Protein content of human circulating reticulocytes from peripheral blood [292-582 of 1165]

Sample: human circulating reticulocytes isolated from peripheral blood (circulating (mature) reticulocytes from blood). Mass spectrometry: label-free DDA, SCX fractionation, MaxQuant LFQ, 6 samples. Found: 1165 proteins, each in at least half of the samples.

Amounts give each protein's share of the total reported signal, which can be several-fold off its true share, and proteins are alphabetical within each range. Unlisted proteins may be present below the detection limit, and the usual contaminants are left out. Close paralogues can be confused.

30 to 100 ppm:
• ABCE1 – ATP-binding cassette sub-family E member 1 [P61221]
• ACAT2 – Acetyl-CoA acetyltransferase, cytosolic [Q9BWD1]
• ADH5 – Alcohol dehydrogenase class-3 [P11766]
• AKR1C3 – Aldo-keto reductase family 1 member C3 [P42330]
• AKR7A2 – Aflatoxin B1 aldehyde reductase member 2 [O43488]
• ALDH16A1 – Aldehyde dehydrogenase family 16 member A1 [Q8IZ83]
• ALDH9A1 – 4-trimethylaminobutyraldehyde dehydrogenase [P49189]
• AP1B1 – AP-1 complex subunit beta-1 [Q10567]
• AP2M1 – AP-2 complex subunit mu [Q96CW1]
• AQP1 – Aquaporin-1 [P29972]
• ARF4 – ADP-ribosylation factor 4 [P18085]
• ARG1 – Arginase-1 [P05089]
• ARHGDIA – Rho GDP-dissociation inhibitor 1 [P52565]
• ARHGDIB – Rho GDP-dissociation inhibitor 2 [P52566]
• ASAP1 – Arf-GAP with SH3 domain, ANK repeat and PH domain-containing protein 1 [Q9ULH1]
• ATP6V1B2 – V-type proton ATPase subunit B, brain isoform [P21281]
• BOLA2 – BolA-like protein 2 [Q9H3K6]
• CAPZA1 – F-actin-capping protein subunit alpha-1 [P52907]
• CAPZA2 – F-actin-capping protein subunit alpha-2 [P47755]
• CBR1 – Carbonyl reductase [NADPH] 1 [P16152]
• CCNDBP1 – Cyclin-D1-binding protein 1 [O95273]
• CDC37 – Hsp90 co-chaperone Cdc37 [Q16543]
• CDC42 – Cell division control protein 42 homolog [P60953]
• CHMP4A – Charged multivesicular body protein 4a [Q9BY43]
• CHMP4B – Charged multivesicular body protein 4b [Q9H444]
• CLTA – Clathrin light chain A [P09496]
• CNDP2 – Cytosolic non-specific dipeptidase [Q96KP4]
• COPS2 – COP9 signalosome complex subunit 2 [P61201]
• CPPED1 – Serine/threonine-protein phosphatase CPPED1 [Q9BRF8]
• CRKL – Crk-like protein [P46109]
• CRLF3 – Cytokine receptor-like factor 3 [Q8IUI8]
• CSE1L – Exportin-2 [P55060]
• CUL3 – Cullin-3 [Q13618]
• CUL4A – Cullin-4A [Q13619]
• DBNL – Drebrin-like protein [Q9UJU6]
• DCAF11 – DDB1- and CUL4-associated factor 11 [Q8TEB1]
• DIAPH1 – Protein diaphanous homolog 1 [O60610]
• DNAJB1 – DnaJ homolog subfamily B member 1 [P25685]
• DNAJB2 – DnaJ homolog subfamily B member 2 [P25686]
• EHD1 – EH domain-containing protein 1 [Q9H4M9]
• EIF1AY – Eukaryotic translation initiation factor 1A, Y-chromosomal [O14602]
• EIF2S2 – Eukaryotic translation initiation factor 2 subunit 2 [P20042]
• EIF3A – Eukaryotic translation initiation factor 3 subunit A [Q14152]
• EIF3B – Eukaryotic translation initiation factor 3 subunit B [P55884]
• EIF3E – Eukaryotic translation initiation factor 3 subunit E [P60228]
• EIF3F – Eukaryotic translation initiation factor 3 subunit F [O00303]
• EIF3I – Eukaryotic translation initiation factor 3 subunit I [Q13347]
• EIF3L – Eukaryotic translation initiation factor 3 subunit L [Q9Y262]
• EIF3M – Eukaryotic translation initiation factor 3 subunit M [Q7L2H7]
• EIF4A2 – Eukaryotic initiation factor 4A-II [Q14240]
• EIF4B – Eukaryotic translation initiation factor 4B [P23588]
• ELOB – Elongin-B [Q15370]
• ELOC – Elongin-C [Q15369]
• ETF1 – Eukaryotic peptide chain release factor subunit 1 [P62495]
• EZR – Ezrin [P15311]
• FARSA – Phenylalanine--tRNA ligase alpha subunit [Q9Y285]
• FDPS – Farnesyl pyrophosphate synthase [P14324]
• FERMT3 – Fermitin family homolog 3 [Q86UX7]
• FH – Fumarate hydratase, mitochondrial [P07954]
• FKBP1A – Peptidyl-prolyl cis-trans isomerase FKBP1A [P62942]
• FN1 – Fibronectin [P02751]
• FSCN1 – Fascin [Q16658]
• GABARAPL2 – Gamma-aminobutyric acid receptor-associated protein-like 2 [P60520]
• GART – Trifunctional purine biosynthetic protein adenosine-3 [P22102]
• GLIPR2 – Golgi-associated plant pathogenesis-related protein 1 [Q9H4G4]
• GLRX – Glutaredoxin-1 [P35754]
• GNB2 – Guanine nucleotide-binding protein G(I)/G(S)/G(T) subunit beta-2 [P62879]
• GNG5 – Guanine nucleotide-binding protein G(I)/G(S)/G(O) subunit gamma-5 [P63218]
• GPI – Glucose-6-phosphate isomerase [P06744]
• GPX1 – Glutathione peroxidase 1 [P07203]
• GRHPR – Glyoxylate reductase/hydroxypyruvate reductase [Q9UBQ7]
• GSPT1 – Eukaryotic peptide chain release factor GTP-binding subunit ERF3A [P15170]
• GSS – Glutathione synthetase [P48637]
• GYPA – Glycophorin-A [P02724]
• HBZ – Hemoglobin subunit zeta [P02008]
• HECTD4 – Probable E3 ubiquitin-protein ligase HECTD4 [Q9Y4D8]
• HNRNPH1 – Heterogeneous nuclear ribonucleoprotein H [P31943]
• HUWE1 – E3 ubiquitin-protein ligase HUWE1 [Q7Z6Z7]
• IPO7 – Importin-7 [O95373]
• IPO9 – Importin-9 [Q96P70]
• LARS1 – Leucine--tRNA ligase, cytoplasmic [Q9P2J5]
• LCP1 – Plastin-2 [P13796]
• LTA4H – Leukotriene A-4 hydrolase [P09960]
• MAPRE1 – Microtubule-associated protein RP/EB family member 1 [Q15691]
• MTPN – Myotrophin [P58546]
• MYL4 – Myosin light chain 4 [P12829]
• NAP1L1 – Nucleosome assembly protein 1-like 1 [P55209]
• NAPRT – Nicotinate phosphoribosyltransferase [Q6XQN6]
• NIF3L1 – NIF3-like protein 1 [Q9GZT8]
• NSF – Vesicle-fusing ATPase [P46459]
• NT5C3A – Cytosolic 5'-nucleotidase 3A [Q9H0P0]
• NUTF2 – Nuclear transport factor 2 [P61970]
• OGT – UDP-N-acetylglucosamine--peptide N-acetylglucosaminyltransferase 110 kDa subunit [O15294]
• OPTN – Optineurin [Q96CV9]
• OTUB1 – Ubiquitin thioesterase OTUB1 [Q96FW1]
• PAFAH1B1 – Platelet-activating factor acetylhydrolase IB subunit beta [P43034]
• PAFAH1B2 – Platelet-activating factor acetylhydrolase IB subunit alpha2 [P68402]
• PAFAH1B3 – Platelet-activating factor acetylhydrolase IB subunit alpha1 [Q15102]
• PCBP2 – Poly(rC)-binding protein 2 [Q15366]
• PDAP1 – 28 kDa heat- and acid-stable phosphoprotein [Q13442]
• PFDN1 – Prefoldin subunit 1 [O60925]
• PFDN2 – Prefoldin subunit 2 [Q9UHV9]
• PGAM1 – Phosphoglycerate mutase 1 [P18669]
• PGM2 – Phosphopentomutase [Q96G03]
• PGM2L1 – Glucose 1,6-bisphosphate synthase [Q6PCE3]
• PICALM – Phosphatidylinositol-binding clathrin assembly protein [Q13492]
• PLIN3 – Perilipin-3 [O60664]
• PNPO – Pyridoxine-5'-phosphate oxidase [Q9NVS9]
• PPP1R7 – Protein phosphatase 1 regulatory subunit 7 [Q15435]
• PPP2CA – Serine/threonine-protein phosphatase 2A catalytic subunit alpha isoform [P67775]
• PRDX3 – Thioredoxin-dependent peroxide reductase, mitochondrial [P30048]
• PRMT5 – Protein arginine N-methyltransferase 5 [O14744]
• PRPS2 – Ribose-phosphate pyrophosphokinase 2 [P11908]
• PRPSAP2 – Phosphoribosyl pyrophosphate synthase-associated protein 2 [O60256]
• PSMB1 – Proteasome subunit beta type-1 [P20618]
• PSMB2 – Proteasome subunit beta type-2 [P49721]
• PSMB3 – Proteasome subunit beta type-3 [P49720]
• PSMB4 – Proteasome subunit beta type-4 [P28070]
• PSMD14 – 26S proteasome non-ATPase regulatory subunit 14 [O00487]
• PSMD4 – 26S proteasome non-ATPase regulatory subunit 4 [P55036]
• PSMD5 – 26S proteasome non-ATPase regulatory subunit 5 [Q16401]
• PSMD7 – 26S proteasome non-ATPase regulatory subunit 7 [P51665]
• QARS1 – Glutamine--tRNA ligase [P47897]
• RAB11B/RAB11A – Ras-related protein Rab-11B [Q15907]
• RAB3IL1 – Guanine nucleotide exchange factor for Rab-3A [Q8TBN0]
• RAB5C – Ras-related protein Rab-5C [P51148]
• RAB6A – Ras-related protein Rab-6A [P20340]
• RAD23B – UV excision repair protein RAD23 homolog B [P54727]
• RAP2B – Ras-related protein Rap-2b [P61225]
• RARS1 – Arginine--tRNA ligase, cytoplasmic [P54136]
• RPA1 – Replication protein A 70 kDa DNA-binding subunit [P27694]
• RPL10A – Large ribosomal subunit protein uL1 [P62906]
• RPL11 – Large ribosomal subunit protein uL5 [P62913]
• RPL17 – Large ribosomal subunit protein uL22 [P18621]
• RPL22 – Large ribosomal subunit protein eL22 [P35268]
• RPL23A – Large ribosomal subunit protein uL23 [P62750]
• RPL30 – Large ribosomal subunit protein eL30 [P62888]
• RPS11 – Small ribosomal subunit protein uS17 [P62280]
• RPS14 – Small ribosomal subunit protein uS11 [P62263]
• RPS15A – Small ribosomal subunit protein uS8 [P62244]
• RPS20 – Small ribosomal subunit protein uS10 [P60866]
• RPS27 – Small ribosomal subunit protein eS27 [P42677]
• RPS28 – Small ribosomal subunit protein eS28 [P62857]
• RPS3A – Small ribosomal subunit protein eS1 [P61247]
• RPS5 – Small ribosomal subunit protein uS7 [P46782]
• RPS7 – Small ribosomal subunit protein eS7 [P62081]
• RRM1 – Ribonucleoside-diphosphate reductase large subunit [P23921]
• SCFD1 – Sec1 family domain-containing protein 1 [Q8WVM8]
• SEC14L4 – SEC14-like protein 4 [Q9UDX3]
• SEPTIN2 – Septin-2 [Q15019]
• SH3BGRL3 – SH3 domain-binding glutamic acid-rich-like protein 3 [Q9H299]
• SLC14A1 – Urea transporter 1 [Q13336]
• SLC29A1 – Equilibrative nucleoside transporter 1 [Q99808]
• SND1 – Staphylococcal nuclease domain-containing protein 1 [Q7KZF4]
• SNX3 – Sorting nexin-3 [O60493]
• STAT5B/STAT5A – Signal transducer and activator of transcription 5B [P51692]
• STRAP – Serine-threonine kinase receptor-associated protein [Q9Y3F4]
• TANGO2 – Transport and Golgi organization protein 2 homolog [Q6ICL3]
• TBCD – Tubulin-specific chaperone D [Q9BTW9]
• TBCEL – Tubulin-specific chaperone cofactor E-like protein [Q5QJ74]
• TKFC – Triokinase/FMN cyclase [Q3LXA3]
• TPP2 – Tripeptidyl-peptidase 2 [P29144]
• TUBB2A/TUBB2B – Tubulin beta-2A chain [Q13885]
• TXNRD1 – Thioredoxin reductase 1, cytoplasmic [Q16881]
• UBE2D3 – Ubiquitin-conjugating enzyme E2 D3 [P61077]
• UBE2L3/UBE2L5 – Ubiquitin-conjugating enzyme E2 L3 [P68036]
• UBE2V1 – Ubiquitin-conjugating enzyme E2 variant 1 [Q13404]
• UBQLN1 – Ubiquilin-1 [Q9UMX0]
• UCHL3 – Ubiquitin carboxyl-terminal hydrolase isozyme L3 [P15374]
• UCHL5 – Ubiquitin carboxyl-terminal hydrolase isozyme L5 [Q9Y5K5]
• UGP2 – UTP--glucose-1-phosphate uridylyltransferase [Q16851]
• VARS1 – Valine--tRNA ligase [P26640]
• WNK1 – Serine/threonine-protein kinase WNK1 [Q9H4A3]
• YARS1 – Tyrosine--tRNA ligase, cytoplasmic [P54577]
• YBX1 – Y-box-binding protein 1 [P67809]
• YBX3 – Y-box-binding protein 3 [P16989]
• _partial

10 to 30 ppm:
• ABCB6 – ATP-binding cassette sub-family B member 6 [Q9NP58]
• ACOT7 – Cytosolic acyl coenzyme A thioester hydrolase [O00154]
• ACTR1A – Alpha-centractin [P61163]
• ACTR3 – Actin-related protein 3 [P61158]
• ADISSP – Adipose-secreted signaling protein [Q9GZN8]
• ADK – Adenosine kinase [P55263]
• AHSA1 – Activator of 90 kDa heat shock protein ATPase homolog 1 [O95433]
• AMPD3 – AMP deaminase 3 [Q01432]
• AP2S1 – AP-2 complex subunit sigma [P53680]
• ARHGAP1 – Rho GTPase-activating protein 1 [Q07960]
• ATP2B4 – Plasma membrane calcium-transporting ATPase 4 [P23634]
• BAG6 – Large proline-rich protein BAG6 [P46379]
• BANF1 – Barrier-to-autointegration factor [O75531]
• BSG – Basigin [P35613]
• BTF3L4 – Transcription factor BTF3 homolog 4 [Q96K17]
• C9orf40 – Uncharacterized protein C9orf40 [Q8IXQ3]
• CCDC124 – Coiled-coil domain-containing protein 124 [Q96CT7]
• CD47 – Leukocyte surface antigen CD47 [Q08722]
• CDV3 – Protein CDV3 homolog [Q9UKY7]
• CHMP2A – Charged multivesicular body protein 2a [O43633]
• CMBL – Carboxymethylenebutenolidase homolog [Q96DG6]
• CNRIP1 – CB1 cannabinoid receptor-interacting protein 1 [Q96F85]
• COPS3 – COP9 signalosome complex subunit 3 [Q9UNS2]
• COPS5 – COP9 signalosome complex subunit 5 [Q92905]
• CPNE1 – Copine-1 [Q99829]
• CSNK2A1/CSNK2A3 – Casein kinase II subunit alpha [P68400]
• CTPS1 – CTP synthase 1 [P17812]
• CTTN – Src substrate cortactin [Q14247]
• CYB5A – Cytochrome b5 [P00167]
• CYB5R3 – NADH-cytochrome b5 reductase 3 [P00387]
• DARS1 – Aspartate--tRNA ligase, cytoplasmic [P14868]
• DCAF8 – DDB1- and CUL4-associated factor 8 [Q5TAQ9]
• DNAJA4 – DnaJ homolog subfamily A member 4 [Q8WW22]
• DYNLL2 – Dynein light chain 2, cytoplasmic [Q96FJ2]
• EEF1B2 – Elongation factor 1-beta [P24534]
• EIF2B2 – Translation initiation factor eIF2B subunit beta [P49770]
• EIF3C/EIF3CL – Eukaryotic translation initiation factor 3 subunit C [Q99613]
• EIF3D – Eukaryotic translation initiation factor 3 subunit D [O15371]
• EIF3G – Eukaryotic translation initiation factor 3 subunit G [O75821]
• EIF3H – Eukaryotic translation initiation factor 3 subunit H [O15372]
• EIF4E – Eukaryotic translation initiation factor 4E [P06730]
• EIF5 – Eukaryotic translation initiation factor 5 [P55010]
• FAM114A2 – Protein FAM114A2 [Q9NRY5]
• FASN – Fatty acid synthase [P49327]
• FKBP4 – Peptidyl-prolyl cis-trans isomerase FKBP4 [Q02790]
• FN3KRP – Ketosamine-3-kinase [Q9HA64]
• GGCT – Gamma-glutamylcyclotransferase [O75223]
• GMPS – GMP synthase [glutamine-hydrolyzing] [P49915]
• GPS1 – COP9 signalosome complex subunit 1 [Q13098]
• GTPBP1 – GTP-binding protein 1 [O00178]
• GYPC – Glycophorin-C [P04921]
• HARS1 – Histidine--tRNA ligase, cytoplasmic [P12081]
• HGS – Hepatocyte growth factor-regulated tyrosine kinase substrate [O14964]
• HNRNPF – Heterogeneous nuclear ribonucleoprotein F [P52597]
• HSPD1 – 60 kDa heat shock protein, mitochondrial [P10809]
• HSPH1 – Heat shock protein 105 kDa [Q92598]
• IDE – Insulin-degrading enzyme [P14735]
• KARS1 – Lysine--tRNA ligase [Q15046]
• LPIN2 – Phosphatidate phosphatase LPIN2 [Q92539]
• LRRC47 – Leucine-rich repeat-containing protein 47 [Q8N1G4]
• MAPK1 – Mitogen-activated protein kinase 1 [P28482]
• MOB1B/MOB1A – MOB kinase activator 1B [Q7L9L4]
• MTAP – S-methyl-5'-thioadenosine phosphorylase [Q13126]
• NARS1 – Asparagine--tRNA ligase, cytoplasmic [O43776]
• NEDD8 – Ubiquitin-like protein NEDD8 [Q15843]
• NME2 – Nucleoside diphosphate kinase B [P22392]
• NPL – N-acetylneuraminate lyase [Q9BXD5]
• NUDC – Nuclear migration protein nudC [Q9Y266]
• OSBP2 – Oxysterol-binding protein 2 [Q969R2]
• PAK2 – Serine/threonine-protein kinase PAK 2 [Q13177]
• PFAS – Phosphoribosylformylglycinamidine synthase [O15067]
• PFDN5 – Prefoldin subunit 5 [Q99471]
• PFKM – ATP-dependent 6-phosphofructokinase, muscle type [P08237]
• PFN1 – Profilin-1 [P07737]
• PGLS – 6-phosphogluconolactonase [O95336]
• PGP – Glycerol-3-phosphate phosphatase [A6NDG6]
• PITPNA – Phosphatidylinositol transfer protein alpha isoform [Q00169]
• PLAA – Phospholipase A-2-activating protein [Q9Y263]
• PPM1A – Protein phosphatase 1A [P35813]
• PPP6C – Serine/threonine-protein phosphatase 6 catalytic subunit [O00743]
• PPP6R1 – Serine/threonine-protein phosphatase 6 regulatory subunit 1 [Q9UPN7]
• PPP6R3 – Serine/threonine-protein phosphatase 6 regulatory subunit 3 [Q5H9R7]
• PREP – Prolyl endopeptidase [P48147]
• PSMD10 – 26S proteasome non-ATPase regulatory subunit 10 [O75832]
• PSMG1 – Proteasome assembly chaperone 1 [O95456]
• QDPR – Dihydropteridine reductase [P09417]
• RAB1B – Ras-related protein Rab-1B [Q9H0U4]
• RAB7A – Ras-related protein Rab-7a [P51149]
• RAC1/RAC3/RAC2 – Ras-related C3 botulinum toxin substrate 1 [P63000]
• RDX – Radixin [P35241]
• RFESD – Rieske domain-containing protein [Q8TAC1]
• RHOA/RHOC – Transforming protein RhoA [P61586]
• RILP – Rab-interacting lysosomal protein [Q96NA2]
• RO60 – RNA-binding protein RO60 [P10155]
• RPL23 – Large ribosomal subunit protein uL14 [P62829]
• RPL7 – Large ribosomal subunit protein uL30 [P18124]
• RPS10/RPS10P5 – Small ribosomal subunit protein eS10 [P46783]
• RPS17 – Small ribosomal subunit protein eS17 [P08708]
• RPS18 – Small ribosomal subunit protein uS13 [P62269]
• RPS4X – Small ribosomal subunit protein eS4, X isoform [P62701]
• SERPINB1 – Leukocyte elastase inhibitor [P30740]
• SNX2 – Sorting nexin-2 [O60749]
• SYNCRIP – Heterogeneous nuclear ribonucleoprotein Q [O60506]
• TERF2IP – Telomeric repeat-binding factor 2-interacting protein 1 [Q9NYB0]
• THOP1 – Thimet oligopeptidase [P52888]
• TLN2 – Talin-2 [Q9Y4G6]
• TUBA4A – Tubulin alpha-4A chain [P68366]
• UBE2M – NEDD8-conjugating enzyme Ubc12 [P61081]
• UBXN1 – UBX domain-containing protein 1 [Q04323]
• USP7 – Ubiquitin carboxyl-terminal hydrolase 7 [Q93009]
• VBP1 – Prefoldin subunit 3 [P61758]
• VPS29 – Vacuolar protein sorting-associated protein 29 [Q9UBQ0]
• VTA1 – Vacuolar protein sorting-associated protein VTA1 homolog [Q9NP79]
• XPNPEP1 – Xaa-Pro aminopeptidase 1 [Q9NQW7]